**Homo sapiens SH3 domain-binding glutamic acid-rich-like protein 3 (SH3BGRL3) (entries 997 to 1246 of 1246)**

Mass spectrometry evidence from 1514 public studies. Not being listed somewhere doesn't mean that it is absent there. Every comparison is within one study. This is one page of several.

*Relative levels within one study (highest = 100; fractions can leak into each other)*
• white adipose tissue 100, stromal vascular fraction 86, adipocytes 30
• RPE1 cells 100, U2OS cells 37, HCT116 cells 18, HEK293T cells 9
• SNU-387 cells 100, PH5CH hepatocytes 28, SNU-182 cells 21, HLE cells 19, down to HepG2 cells 3
• SK-MEL-147 cells 100, Jurkat cells 71, LPS141 cells 65, BLM cells 65, down to SK-MEL-2 cells 34
• cancer-associated fibroblasts culture medium 100, colorectal cancer cell lines culture medium 90, lung cancer cell lines culture medium 71, pancreatic cancer cell lines culture medium 46
• HPAC cells 100, SW1990 cells 81, AsPC-1 cells 54, PANC-1 cells 47, down to MIA PaCa-2 cells 14
• GAMG cells 100, U2OS cells 67, RKO cells 47, K562 cells 40, down to LNCaP cells 5
• SNU-387 cells 100, PH5CH cells 28, SNU-182 cells 21, PH5CH-LTm cells 21, down to HepG2 cells 3
• NCI-H23 cells culture medium 100, NCI-H1975 cells culture medium 98, NCI-H1437 cells culture medium 23
• pancreatic stellate cells 100, PANC-1 and stellate cell co-culture 33, PANC-1 cells 22
• pancreatic stellate cells 100, PANC-1 and stellate cell co-culture 62, PANC-1 cells 33
• KURAMOCHI cells 100, OVSAHO cells 79, SK-OV-3 cells 79, ES-2 cells 71, down to NIH:OVCAR-3 cells 19
• gastric tumor tissue immune cells 100, gastric tumor stroma 42, gastric tumor tissue 23
• MOLM-16 cells 100, K562 cells 24, NOMO-1 cells 24
• MDA-MB-231 cells 100, BT-549 cells 47, MCF10A cells 25
• fractions of MDA-MB-231 cells: large extracellular vesicles 100, motile vesicles 88, blebbisomes 77, small extracellular vesicles 40

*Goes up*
• CR-1-31-B (10 nM, 36 h) vs DMSO [human A375 melanoma cells]: 1.5× (n=4)
• BRAF-inhibitor-resistant A375R vs parental A375, both DMSO-treated [BRAF-inhibitor-resistant human A375R melanoma cells selected with PLX4032 vs human A375 melanoma cells]: 1.7× (n=4)
• PR8 virus with NS1 F103/M106 infection vs mock [human A549 cells]: 1.7× (n=6)
• RTCB knockout vs non-targeting control, both pre-treated with interferon alpha [human A549 lung adenocarcinoma cells pre-treated with interferon alpha]: 2.1× (n=4)
• doxycycline-induced EWSR1-FLI1 knockdown vs untreated [human A673 Ewing sarcoma cells with doxycycline-inducible EWSR1-FLI1 shRNA]: 2× (n=3)
• about 31-33 weeks vs about 26 weeks of gestation [albumin-depleted amniotic fluid from pregnant women]: 1.3× (n=7)
• 24 h after induction vs uninduced, both DMSO vehicle [chromatin fraction of human BLaER1 cells]: 2.9× (n=3)
• activated platelet-rich plasma vs platelet-poor plasma [blood plasma fractions of elderly patients after depletion of abundant proteins]: 86× (n=32)
• 3 months postpartum vs third trimester of pregnancy [serum from mothers in a mother-infant cohort]: 1.6× (n=22)
• BT-549 triple-negative breast cancer cells vs non-tumorigenic MCF-10A cells [human BT-549 breast cancer cells vs human MCF-10A breast epithelial cells]: 2× (n=9)
• SARS-CoV-2 infection (24 h) vs mock [human Calu-3 cells]: 2.1× (n=3)
• hESC-macrophage engraftment vs no macrophages, day 3 [engineered cardiac microtissues from human embryonic stem cell-derived cardiomyocytes and fibroblasts]: 3.2× (n=7)
• hESC-macrophage engraftment vs no macrophages, day 14 [engineered cardiac microtissues from human embryonic stem cell-derived cardiomyocytes and fibroblasts]: 3.8× (n=9)
• day 120 vs day 0 of differentiation [human cerebral organoids derived from stem cells]: 1.5× (n=4)
• subarachnoid hemorrhage vs control [cerebrospinal fluid from human patients]: 1.6× (n=4)
• 1% O2 for 24 h then 24 h normoxia vs healthy normoxia [choroid plexus organoids grown from a human stem cell line]: 1.6× (n=9)
• differentiated cells vs stem cells [differentiated epithelial cells of human colon organoids grown in vitro vs stem cells of human colon organoids grown in vitro]: 2.1× (n=3)
• IKKα knockout vs wild type [human colorectal cancer patient-derived organoid cells]: 3× (n=3)
• L37AY40A mutant anastellin (30 µM, 24 h) vs untreated [conditioned basal media from primary human coronary artery smooth muscle cells]: 2.6× (n=3)
• cortical organoids (IDMA medium) vs undifferentiated iPSCs [10-week cortical organoids differentiated from human induced pluripotent stem cells vs human induced pluripotent stem cells (UCLiOO017-A-1 line)]: 4.2× (n=3)
• cortical organoids (BrainPhys medium) vs undifferentiated iPSCs [10-week cortical organoids differentiated from human induced pluripotent stem cells vs human induced pluripotent stem cells (UCLiOO017-A-1 line)]: 4.2× (n=3)
• embryoid bodies vs iPSCs [embryoid bodies differentiated from human hi12 iPSCs vs human hi12 induced pluripotent stem cells]: 1.7× (n=3)
• polychromatophilic stage vs late basophilic stage [FACS-sorted erythroid cells from in vitro differentiation of human CD34+ hematopoietic stem and progenitor cells]: 1.6× (n=4)
• orthochromatic stage vs polychromatophilic stage [FACS-sorted erythroid cells from in vitro differentiation of human CD34+ hematopoietic stem and progenitor cells]: 5.2× (n=4)
• neoplastic parenchyma vs histologically healthy acinar parenchyma [microdissected parenchymal regions of pancreas from pancreatic ductal adenocarcinoma patients]: 2.9× (n=9)
• 5 µM clomiphene citrate (24 h) vs untreated [secretome of human fallopian tube secretory epithelial cells expanded in culture from tubal tissue]: 1.5× (n=3)
• 5 µM FRB56 vs untreated [patient-derived GNS166 glioma stem cells cultured as adherent neural stem cell cultures]: 1.8× (n=4)
• YRDC knockdown vs control knockdown, both in high threonine medium [human GSC456 glioblastoma stem cells]: 2.2× (n=4)
• gefitinib-resistant HCC827/GR vs parental HCC827 [human HCC827 lung adenocarcinoma cells]: 2.3× (n=3)
• KRAS G13D vs wild-type KRAS expression [human HEK293 Flp-In T-REx cells with tetracycline-induced KRAS-APEX2 fusion]: 2.3× (n=3)
• COX6B1 knockout vs wild type [human HEK293 cells]: 2.1× (n=3)
• ATP5F1B knockout vs wild type [human HEK293 cells]: 1.8× (n=3)
• chronic heat stress 39 °C for 4 days vs 37 °C, wild type [human HEK293T cells]: 1.6× (n=3)
• chronic heat stress 39 °C for 4 days vs 37 °C, Hsp90α knockout [human HEK293T cells]: 3× (n=3)
• chronic heat stress 39 °C for 4 days vs 37 °C, Hsp90β knockout [human HEK293T cells]: 2.9× (n=3)
• serum-free substitute vs fetal bovine serum at seeding, 1 week culture [3D spheroids of primary human hepatocytes]: 2.1× (n=4)
• serum-free substitute vs fetal bovine serum at seeding, 2 weeks culture [3D spheroids of primary human hepatocytes]: 1.6× (n=4)
• PRMT6 knockout vs none, both in JMJD5 knockout cells [human HepG2 cells]: 1.7× (n=3)
• ATRA (10 µM, 72 h) vs no ATRA, wild type [human HL-60 cells]: 2.3× (n=2)
• sodium butyrate (0.5 mM, 5 days) vs undifferentiated [human HL-60 clone 15 cells]: 2.2× (n=4)
• sodium butyrate plus IL-5 (5 days) vs undifferentiated [human HL-60 clone 15 cells]: 2.8× (n=4)
• PHD2 and GSTP1 double knockout vs control [human HT29 colorectal cancer cells]: 1.8× (n=3)
• Zika virus infection vs mock, in empty-vector control cells [human Huh7.5 hepatoma cells transduced with lentivirus]: 1.7× (n=4)
• dengue virus 2 infection vs mock, in empty-vector control cells [human Huh7.5 hepatoma cells transduced with lentivirus]: 1.9× (n=5)
• day 7 vs day 0 of differentiation [human imBMEP-A immortalized bone marrow erythroid progenitor cells]: 5.9× (n=8)
• replicative senescent vs proliferative [NP-40-insoluble fraction of human IMR90 lung fibroblasts]: 2.2× (n=4)
• Inflachromene (5 days) vs untreated [proliferative early-passage human IMR90 lung fibroblasts]: 2.6× (n=3)
• induced hepatocytes vs iPSCs, both control [induced hepatocytes differentiated from human iPSCs in culture vs human induced pluripotent stem cells]: 2.9× (n=5)
• Ngn2-induced neurons (18 days) vs hiPSCs [human hiPSC-derived Ngn2-induced neurons vs human hiPSCs]: 2.4× (n=2)
• differentiation time point 10 vs time point 1 [human iPSC-derived NGN2-induced glutamatergic neurons]: 3.9× (n=2)
• day 1 vs day 0 of neuronal differentiation [H9 human embryonic stem cells differentiating into induced neurons by NGN2 induction]: 1.4× (n=2)
• day 2 vs day 0 of neuronal differentiation [H9 human embryonic stem cells differentiating into induced neurons by NGN2 induction]: 2.7× (n=2)
• day 4 vs day 0 of neuronal differentiation [H9 human embryonic stem cells differentiating into induced neurons by NGN2 induction]: 3.4× (n=2)
• day 6 vs day 0 of neuronal differentiation [H9 human embryonic stem cells differentiating into induced neurons by NGN2 induction]: 3× (n=2); this study has 3 more such comparisons
• 9 days of differentiation vs undifferentiated iPSCs [human iPSC-derived NGN2-induced glial-free excitatory neurons (igNeurons) differentiated from iPSCs]: 4.7× (n=3)
• day 40 neurons vs undifferentiated iPSCs [human iPSC-derived NGN2-induced glial-free excitatory neurons (igNeurons) differentiated from iPSCs]: 4.3× (n=3)
• day 7 of neuronal induction vs undifferentiated iPSCs [human iPSC-derived cells carrying doxycycline-inducible NGN2, cultured feeder-free]: 4.1× (n=3)
• day 14 of neuronal induction vs undifferentiated iPSCs [human iPSC-derived cells carrying doxycycline-inducible NGN2, cultured feeder-free]: 2.6× (n=3)
• lesional psoriasis skin vs healthy control skin [laser-microdissected inner epidermis (excluding stratum corneum) of human skin biopsies]: 1.7× (n=8)
• iPSC-derived endothelial cells (day 21) vs undifferentiated iPSCs [human iPSC-derived endothelial cells vs human induced pluripotent stem cells]: 6.3× (n=3)
• day 17 of differentiation vs day 0 [human induced pluripotent stem cells differentiated into keratinocytes in culture]: 2.1× (n=5)
• day 3 of neuronal differentiation vs undifferentiated iPSCs [human KOLF2.1J iPSCs differentiated into neurons in culture]: 4.1× (n=5)
• day 7 of neuronal differentiation vs undifferentiated iPSCs [human KOLF2.1J iPSCs differentiated into neurons in culture]: 3.9× (n=5)
• day 10 of neuronal differentiation vs undifferentiated iPSCs [human KOLF2.1J iPSCs differentiated into neurons in culture]: 4× (n=5)
• day 14 of neuronal differentiation vs undifferentiated iPSCs [human KOLF2.1J iPSCs differentiated into neurons in culture]: 3.4× (n=5); this study has 2 more such comparisons
• day 3 vs day 0 of doxycycline-induced NGN3 differentiation [human NGN3-inducible iPSC-derived neurons (NGN3m line) differentiated in culture]: 3.8× (n=3)
• day 5 vs day 0 of doxycycline-induced NGN3 differentiation [human NGN3-inducible iPSC-derived neurons (NGN3m line) differentiated in culture]: 3.7× (n=3)
• day 21 of differentiation vs day 0 iPSCs [human Ff-I01 iPSCs differentiated into hepatocyte-like cells in 2D culture]: 2.1× (n=3)
• chronic BRAF-inhibitor resistant vs parental, both DMSO-treated [human K029A melanoma cells]: 3.5× (n=3)
• PMA vs untreated, in SNORD127-inactivated cells [human K562 cells with SNORD127 gene inactivated]: 2.9× (n=3)
• PMA vs untreated, in SNORD98-inactivated cells [human K562 cells with SNORD98 gene inactivated]: 2.9× (n=4)
• PMA vs untreated, in SNORD91A-inactivated cells [human K562 cells with SNORD91A gene inactivated]: 2× (n=4)
• imatinib-resistant ImR vs parental K562, both drug-free [human K562 chronic myeloid leukemia cells and their imatinib-resistant derivative ImR]: 2× (n=4)
• lymphocyte-rich hepatocellular carcinoma vs adjacent normal tissue [formalin-fixed paraffin-embedded liver tissue from patients with hepatocellular carcinoma]: 2.4× (n=13)
• severe alcohol-related hepatitis vs healthy liver [RIPA-soluble protein fraction of human liver tissue]: 3.3× (n=11)
• alcohol-related cirrhosis vs healthy liver [RIPA-soluble protein fraction of human liver tissue]: 2.4× (n=11)
• severe alcohol-related hepatitis vs healthy liver [RIPA-insoluble protein fraction of human liver tissue]: 3.1× (n=11)
• autoimmune hepatitis vs metabolic dysfunction-associated steatotic liver disease [liver tissue of adults]: 1.5× (n=15)
• 10 nM R1881 vs ethanol vehicle [human LNCaP cells grown in charcoal-stripped serum medium]: 1.5× (n=3)
• day 15 of differentiation vs day 0, wild type [human LUHMES cells differentiated towards neurons in culture]: 13× (n=3)
• TGF-β1 (10 days) vs untreated [human MCF10A cells]: 2.4× (n=2)
• FGF2 (24 h) vs control [human MCF-7 breast cancer cells]: 2.4× (n=3)
• FGF4 (24 h) vs control [human MCF-7 breast cancer cells]: 2.2× (n=3)
• palbociclib (7 days) vs DMSO, in serum-containing medium [human MDA-MB-231 breast cancer cells]: 1.4× (n=2)
• palbociclib (7 days) vs DMSO, serum-free medium for the last 24 h [human MDA-MB-231 breast cancer cells]: 1.5× (n=3)
• palbociclib (7 days) vs DMSO [serum-free culture medium of human MDA-MB-231 breast cancer cells]: 2.1× (n=3)
• MDA-MB-231 triple-negative breast cancer cells vs non-tumorigenic MCF-10A cells [human MDA-MB-231 breast cancer cells vs human MCF-10A breast epithelial cells]: 4× (n=9)
• radioresistant vs parental (radiosensitive) [human MDA-MB-231 triple-negative breast cancer cells]: 2.1× (n=3)
• formalin-fixed paraffin-embedded vs fresh frozen preservation [WHO grade I meningioma tumour tissue from patients]: 3.4× (n=8)
• doxycycline-induced EWSR1-FLI1 knockdown vs untreated [human MHH-ES-1 Ewing sarcoma cells with doxycycline-inducible EWSR1-FLI1 shRNA]: 1.8× (n=3)
• JPH203 plus MK-2206 vs JPH203 alone [human MIA PaCa-2 pancreatic cancer cells]: 1.4× (n=3)
• TA shRNA knockdown vs wild type (10 days) [human MKL-1 Merkel cell carcinoma cells]: 1.9× (n=3)
• PMA vs untreated [human MO3.13 oligodendroglial cell line]: 2.2× (n=3)
• wild-type COX4I1 cDNA vs empty vector [mitochondria isolated from COX4I1-knockout human MOLM-13 leukemia cells]: 1.4× (n=3)
• neural progenitor cells vs pluripotent stem cells [neural progenitor cells differentiated from human induced pluripotent stem cells vs human induced pluripotent stem cells]: 2.5× (n=6)
• day 21 neural stem cells vs day 0 iPSCs [3D neural stem cell spheroids derived from human SBAD2 iPSCs by neural induction vs human SBAD2 induced pluripotent stem cells]: 2.3× (n=5)
• pancreatic ductal adenocarcinoma vs normal [formalin-fixed paraffin-embedded pancreas tissue from people]: 1.7× (n=9)
• PC3 prostate cancer cells vs benign RWPE-1 cells, both in MEM [human PC3 prostate cancer cells vs human RWPE-1 benign prostate epithelial cells]: 4.8× (n=3)
• blood frozen at -80 °C for 21 days vs fresh, ultracentrifuged vesicles [erythrocyte membrane vesicles from human donor erythrocytes, purified by ultracentrifugation on a citrate cushion]: 4.1× (n=3)
• day 3 vs day 0 of neuronal induction, 2D culture [human ReNcell neural stem cells differentiated into neurons]: 2× (n=2)
• day 8 vs day 0 of neuronal induction, 2D culture [human ReNcell neural stem cells differentiated into neurons]: 2.9× (n=2)
• day 18 vs day 0 of neuronal induction, 2D culture [human ReNcell neural stem cells differentiated into neurons]: 2.3× (n=2)
• retinoic acid (7 days) vs vehicle [human SH-SY5Y neuroblastoma cells]: 1.7× (n=3)
• differentiated vs undifferentiated, wild type [human SH-SY5Y neuroblastoma cells]: 1.6× (n=3)
• FT671 vs DMSO, undifferentiated [human SH-SY5Y neuroblastoma cells]: 2.5× (n=3)
• retinoic acid then retinoic acid plus TPA in 10% FBS for 6 days vs undifferentiated [human SH-SY5Y neuroblastoma cells]: 1.8× (n=3)
• retinoic acid in 3% FBS for 6 days vs undifferentiated [human SH-SY5Y neuroblastoma cells]: 1.6× (n=3)
• retinoic acid then retinoic acid plus TPA in 3% FBS for 6 days vs undifferentiated [human SH-SY5Y neuroblastoma cells]: 2.1× (n=3)
• 10-fold excess cysteine vs complete medium (24 h) [human SKBR3 cells]: 1.5× (n=3)
• ELX/TEZ/IVA treatment vs baseline before treatment [sputum of people with cystic fibrosis]: 1.7× (n=23)
• MZ1-resistant vs parental [human SUM159 breast cancer cells]: 2.4× (n=4)
• SW620 vs SW480 cells [human SW620 colorectal adenocarcinoma cells vs human SW480 colorectal adenocarcinoma cells]: 1.3× (n=3)
• early-onset Alzheimer's disease vs age-matched cognitively unimpaired younger controls [post-mortem middle temporal lobe grey matter from human donors]: 1.8× (n=11)
• PMA (24 h) vs untreated, in CAPN2 knockout cells [human CAPN2-knockout THP-1 cells]: 1.5× (n=4)
• PMA-differentiated M0 macrophages vs undifferentiated THP-1 monocytes [PMA-differentiated human THP-1 macrophages vs human THP-1 cells]: 4× (n=3)
• 2% DMSO vs N2B27 medium without DMSO [human naive pluripotent stem cells differentiated in 2D culture toward trophectoderm]: 1.7×
• BAP1 overexpression vs control [trophoblast organoids derived from human trophoblast stem cells]: 1.6× (n=3)
• squamous cell carcinoma vs basal cell carcinoma [tumour interstitial fluid from human skin tumour biopsies]: 1.7× (n=7)
• prostratin vs untreated [human U1 promonocytic cells latently infected with HIV-1]: 1.9× (n=3)
• temozolomide for 6 days vs untreated [human U251 glioblastoma cells under continuous temozolomide treatment]: 1.5× (n=5)
• temozolomide for 10 days vs untreated [human U251 glioblastoma cells under continuous temozolomide treatment]: 1.6× (n=5)
• temozolomide for 13 days vs untreated [human U251 glioblastoma cells under continuous temozolomide treatment]: 1.6× (n=5)
• U266 EVs vs MM.1s EVs [extracellular vesicles from human U266 multiple myeloma cells vs extracellular vesicles from human MM.1s multiple myeloma cells]: 1.9× (n=3)
• Crohn's disease vs healthy controls [urine of human adults]: 2.4× (n=50)
• recipients 4 weeks after transplantation vs donors before transplantation [urine of people in living kidney transplantation]: 5.5× (n=23)
• recipients 1 year after transplantation vs donors before transplantation [urine of people in living kidney transplantation]: 8.6× (n=4)
• 1 nM R1881 for 28 h vs DMSO [human VCaP prostate cancer cells after 2 days in hormone-deprived medium]: 1.6× (n=3)
• reconditioning with whole blood vs decellularized [tissue-engineered human veins]: 4.3× (n=15)

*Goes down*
• dBET6-resistant vs parental [human A1847 ovarian cancer cells]: 5.1× (n=4)
• thalidomide-degrader-resistant vs parental [human A1847 ovarian cancer cells]: 6.3× (n=4)
• auranofin vs untreated control [human A375 melanoma cells]: 1.5× (n=3)
• actinomycin D + nutlin-3a vs untreated [human A549 lung carcinoma cells (lysate)]: 2.5× (n=3)
• HIV-1 and SARS-CoV-2 co-infection vs mock [primary human brain astrocytes cultured from healthy cortical tissue]: 1.5× (n=3)
• EBV infection (2 days) vs uninfected [primary B cells isolated from human peripheral blood and cultured]: 1.6× (n=3)
• EBV infection (4 days) vs uninfected [primary B cells isolated from human peripheral blood and cultured]: 3.5× (n=3)
• EBV infection (7 days) vs uninfected [primary B cells isolated from human peripheral blood and cultured]: 4.5× (n=3)
• EBV infection (14 days) vs uninfected [primary B cells isolated from human peripheral blood and cultured]: 4.3× (n=3)
• EBV infection (28 days) vs uninfected [primary B cells isolated from human peripheral blood and cultured]: 4.3× (n=3)
• 3D culture vs 2D culture [human C3A hepatocellular carcinoma cells]: 2.1× (n=3)
• rosiglitazone vs solvent control [adipocytes differentiated in culture from stromal vascular fraction cells of human subcutaneous adipose tissue]: 1.7× (n=7)
• ATP5MG-tFT vs ILE-Deg-tFT expression [human HEK293 Flp-In T-REx cells]: 1.7× (n=4)
• ATP5PD knockout vs wild type [human HEK293T cells]: 1.8× (n=3)
• MG132 vs DMSO in complete medium [human HEK293T cells]: 1.7× (n=4)
• MG132 vs DMSO in cysteine-free medium [human HEK293T cells]: 2× (n=4)
• HCMV infection (72 h) vs mock, in wild-type cells [human HFF-1 foreskin fibroblasts]: 1.6× (n=4)
• HCMV infection (72 h) vs mock, in ZAP knockout cells [human HFF-1 foreskin fibroblasts]: 1.9× (n=4)
• MG132 (from 2 h after infection) vs no MG132, in vaccinia virus infection at 12 h [human HFFF-TERT fibroblasts]: 1.4× (n=3)
• Torin2 (24 h) vs DMSO [human HMC3 microglial cells]: 1.6× (n=3)
• miR-940 overexpression vs control pre-miR transfection [human HT-1080 fibrosarcoma cells]: 1.9× (n=4)
• PHLDA1 silencing vs control shRNA [human IMR-32 neuroblastoma cells stably transduced with shRNA lentivirus]: 1.9× (n=5)
• FAM134A/B/C triple knockout vs wild type [day-12 induced neurons derived from human H9 embryonic stem cells]: 1.3× (n=3)
• iPSC 201B7 vs parental dermal fibroblasts [human induced pluripotent stem cells 201B7 vs human dermal fibroblasts HDF1388 in culture]: 5.4× (n=3)
• JC polyomavirus infection (day 14) vs mock infection [small extracellular vesicles from the supernatant of human iPSC-derived astrocytes]: 1.7× (n=4)
• JC polyomavirus infection (day 21) vs mock infection [small extracellular vesicles from the supernatant of human iPSC-derived astrocytes]: 1.7× (n=4)
• JC polyomavirus infection (day 28) vs mock infection [small extracellular vesicles from the supernatant of human iPSC-derived astrocytes]: 1.9× (n=4)
• day 60 vs day 5 of maturation, cTnC D65A mutant [human iPSC-derived cardiomyocytes]: 3.1× (n=3)
• IFNγ plus LPS vs IL-4 (48 h) [macrophages differentiated from human induced pluripotent stem cells]: 1.7× (n=3)
• HSV-1 (MOI 1, 5 days) vs mock infection [human iPSC-derived (KOLF2.1J) neurons differentiated for 21 days]: 1.7× (n=3)
• day 7 of differentiation vs day 0 iPSCs [human Ff-I01 iPSCs differentiated into hepatocyte-like cells in 2D culture]: 1.7× (n=3)
• day 11 of differentiation vs day 0 iPSCs [human Ff-I01 iPSCs differentiated into hepatocyte-like cells in 2D culture]: 1.4× (n=3)
• LIN28A shRNA knockdown vs scrambled shRNA [human imatinib-resistant ImR K562 cells transduced with shRNA]: 1.4× (n=3)
• differentiation day 2 (48 h) vs proliferating myoblasts (day -1) [immortalized human KM155C25 skeletal muscle satellite cells]: 1.4× (n=3)
• differentiation day 3 (72 h) vs proliferating myoblasts (day -1) [immortalized human KM155C25 skeletal muscle satellite cells]: 2× (n=3)
• differentiation day 4 (96 h) vs proliferating myoblasts (day -1) [immortalized human KM155C25 skeletal muscle satellite cells]: 2.3× (n=3)
• hepatocellular carcinoma vs intrahepatic cholangiocarcinoma on normal liver [fresh-frozen tumour tissue from patients with liver or bile duct cancers]: 3.5× (n=6)
• LNCaP prostate cancer cells vs benign RWPE-1 cells, both in MEM [human LNCaP prostate cancer cells vs human RWPE-1 benign prostate epithelial cells]: 3.6× (n=3)
• lung adenocarcinoma vs matched adjacent normal lung [surgically resected lung tissue from lung adenocarcinoma patients]: 3.4× (n=22)
• stimulation (anti-CD3/CD28, IL-12, IL-18, 18 h) vs IL-2 only [IL-2 expanded human MAIT cells isolated from blood and cultured]: 1.5× (n=4)
• 3T3-L1A-derived extracellular vesicles (2 µg/ml, 48 h) vs untreated [human MCF-7 breast cancer cells]: 1.6× (n=9)
• 100 nM crenolanib vs DMSO control [extracellular vesicles secreted by human MOLM-14 acute myeloid leukemia cells]: 1.5× (n=3)
• 10 nM crenolanib plus 50 nM HPI-1 vs DMSO control [extracellular vesicles secreted by human MOLM-14 acute myeloid leukemia cells]: 1.4× (n=3)
• radioresistant OE33R vs parental radiosensitive OE33P [human OE33 oesophageal adenocarcinoma cells]: 1.8× (n=4)
• 5 uM brequinar (24 h) vs DMSO [human PaTu-8902 pancreatic cancer cells]: 1.3× (n=3)
• 500 nM brequinar (7 days) vs DMSO [human PaTu-8902 pancreatic cancer cells]: 1.6× (n=3)
• 5 uM brequinar (7 days) vs DMSO [human PaTu-8902 pancreatic cancer cells]: 1.5× (n=3)
• long-term zinc treatment vs untreated [human PC-3 prostate cancer cells]: 2.2× (n=3)
• fragile X syndrome vs control [neurons differentiated from human pluripotent stem cells]: 1.7× (n=4)
• KSFM vs MEM culture medium in RWPE-1 cells [human RWPE-1 benign prostate epithelial cells]: 1.6× (n=3)
• 2 days after wounding vs 1 day after wounding [full-thickness skin biopsies from leg wounds of healthy older adults]: 1.4× (n=14)
• EPEC-1 infection (2 h) vs uninfected [human SNU-C5 colorectal cancer cells]: 1.4× (n=2)
• leiomyosarcoma vs undifferentiated pleomorphic sarcoma [formalin-fixed paraffin-embedded soft tissue sarcoma tumours from patients]: 1.8× (n=10)
• synovial sarcoma vs undifferentiated pleomorphic sarcoma [formalin-fixed paraffin-embedded soft tissue sarcoma tumours from patients]: 2.7× (n=8)
• periprosthetic joint infection vs non-infectious arthroplasty failure [sonicate fluid from arthroplasty components removed at revision surgery from people]: 1.6× (n=24)
• chronic vs acute stimulation at day 8 [in vitro stimulated primary human T cells]: 2.3× (n=3)
• CPSF6 knockdown vs non-silencing control, both at 37 °C [human U-2 OS osteosarcoma cells]: 1.5× (n=4)
• CPSF6 knockdown vs non-silencing control, both at 39 °C [human U-2 OS osteosarcoma cells]: 2× (n=4)
• DON vs untreated [human U937 promonocytic cells]: 1.4× (n=3)
• stage T2-T3 grade 3 vs stage Ta grade 1 tumours [urothelial bladder cancer tissue from patients]: 1.6× (n=6)
• etoposide-resistant WERI-ETOR vs parental WERI-RB1 [human WERI-RB1 retinoblastoma cells]: 2.1× (n=5)

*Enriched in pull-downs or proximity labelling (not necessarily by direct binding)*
• CLN3-HA pull-down under starvation vs control pull-down [anti-HA immunoprecipitates from human ARPE19 cells with doxycycline-inducible CLN3-HA]: 3.2× (n=3)
• 673A-Ald probe pull-down vs DMSO no-probe control [streptavidin pull-downs from human cells with doxycycline-induced NRAS Q61R expression after 14 days of senescence induction]: 3.6× (n=4)

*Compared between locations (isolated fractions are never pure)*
• embryonal carcinoma cells vs foreskin fibroblasts [Homo sapiens]: 4.4× lower (n=3)
• primary adipocytes vs stromal vascular fraction [Homo sapiens]: 2.3× lower (n=7)
• anion exchange late peak vs protein extract [guanidine-HCl extracts of thoracic aortic aneurysm tissue from patients]: quantified only in Protein extract (n=4)
• heparin cation exchange peak vs protein extract [guanidine-HCl extracts of thoracic aortic aneurysm tissue from patients]: quantified only in Protein extract (n=4)
• density fraction 8 vs fraction 1 [extracellular vesicles isolated by density gradient from postmortem brain tissue of individuals with Alzheimer's disease]: 2.3× lower (n=5)
• immune-enriched vs tumor-enriched cellular neighborhood [archival FFPE triple-negative breast cancer tissue, laser-microdissected cellular neighborhoods]: 3.5× higher (n=4)
• cancer-associated fibroblasts vs cancer cell lines [Homo sapiens]: 3.7× higher (n=3)
• P1 subpopulation vs unfractionated bulk sEVs [Homo sapiens cardiac progenitor cells extracellular vesicles]: 2.5× higher (n=4)
• P1 vs P2 subpopulation [small extracellular vesicles from human cardiac progenitor cell cultures, SEC-separated]: 3.6× higher (n=4)
• P3 vs P2 subpopulation [small extracellular vesicles from human cardiac progenitor cell cultures, SEC-separated]: 2.1× higher (n=4)
• nucleus vs cytosol, resting cells [Homo sapiens CD4+ T cells]: 4.2× lower (n=3)
• membrane/organelle fraction vs cytosol, resting cells [Homo sapiens CD4+ T cells]: 3.7× lower (n=3)
• DCX-YFP high vs DCX-YFP negative cells, time point 1 [FACS-sorted cells from human cerebral organoids carrying a DCX-YFP reporter]: 2.6× higher (n=3)
• embryonic stem cells vs foreskin fibroblasts [Homo sapiens]: 9.9× lower (n=3)
• fibroblasts vs iPSCs [Homo sapiens]: 5.8× higher (n=3)
• foreskin fibroblasts vs H9 embryonic stem cells [Homo sapiens]: 3.3× higher (n=3)
• foreskin fibroblasts vs HS980 embryonic stem cells [Homo sapiens]: 3.1× higher (n=3)
• nuclear vs cytoplasmic fraction, mock-infected [Homo sapiens foreskin fibroblasts]: 6.1× lower (n=3)
• tumor cell regions vs cancer-associated fibroblast regions [Homo sapiens]: 1.8× lower (n=3)
• HBMEC/ciB vs hCMEC/D3 plasma membrane [Homo sapiens plasma membrane]: 2.3× higher (n=3)
• immortalized HCMEC/D3 cells vs primary HBMVEC [Homo sapiens]: 1.5× lower (n=3)
• nuclear fraction vs cytoplasmic fraction [Homo sapiens HEK293F cells]: quantified only in cytoplasm input (n=4)
• HepG2 cells vs PH5CH hepatocytes [Homo sapiens]: 8.5× lower (n=3)
• HT-29 cells vs iPSCs [Homo sapiens]: 5.4× higher (n=3)
• HUVECs vs iPSCs [Homo sapiens]: 8.4× higher (n=3)
• neurites vs somata, wild-type ZNF804A [Homo sapiens iPSC-derived cortical neurons]: 1.9× higher (n=5)
• KURAMOCHI vs NIHOVCAR3 cells [Homo sapiens]: 5.1× higher (n=6)
• KURAMOCHI vs CAOV3 cells [Homo sapiens]: 1.8× higher (n=6)
• CD44-negative GLAST-negative oligodendrocyte-like cells vs CD44-positive GLAST-positive astrocyte-like cells [sorted cells of the IDH1-mutant astrocytoma-derived line LGG275 after growth factor withdrawal]: 2.7× lower (n=3)
• low-density vs normal-density neutrophils, both from G-CSF-treated donors [Homo sapiens]: 2.2× lower (n=6)
• MCF-7 vs HEK293 cells [Homo sapiens]: 2.1× higher (n=3)
• MoVes vs small EVs [extracellular vesicles from human MDA-MB-231 breast cancer cells]: 2.3× higher (n=3)
• monocytes vs CD8+ T cells [Homo sapiens]: 1.8× higher (n=4)
• hSYN1::dTomato+ neurons vs SOX2::EGFP+ progenitors at day 40 [Homo sapiens]: 1.4× higher (n=3)
• islets vs exocrine tissue, non-pregnant [Homo sapiens]: 1.6× lower (n=6)
• stroma vs tumor epithelium [Homo sapiens]: 1.7× higher (n=15)
• PC3 vs 22RV1 cells, both vehicle controls in full medium [Homo sapiens]: 4.4× higher (n=2)
• RKO cells vs iPSCs [Homo sapiens]: 1.4× higher (n=3)
• small extracellular vesicles vs cell lysate [human SW480 colorectal cancer cells]: 1.9× higher (n=3)
• large extracellular vesicles vs cell lysate [human SW480 colorectal cancer cells]: 2.8× higher (n=3)
• small extracellular vesicles vs cell lysate [human SW620 colorectal cancer cells]: 4.2× higher (n=3)
• large extracellular vesicles vs cell lysate [human SW620 colorectal cancer cells]: 4.8× higher (n=3)
• extracellular vesicles vs whole cell lysate [Homo sapiens trophectoderm stem cells]: 2× higher (n=6)